**Uncharacterized protein (A0A287Q4H7) in Hordeum vulgare**

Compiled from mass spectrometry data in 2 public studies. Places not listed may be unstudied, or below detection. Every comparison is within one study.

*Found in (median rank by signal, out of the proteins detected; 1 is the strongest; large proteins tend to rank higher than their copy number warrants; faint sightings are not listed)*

shoot; no. 490 of 1800 (1 study)
root; no. 1300 of 1900 (1 study)
root tip; no. 2500 of 3900 (1 study)

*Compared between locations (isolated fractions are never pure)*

Hordeum vulgare; shoot vs root, untreated: 6.5× higher (n=3)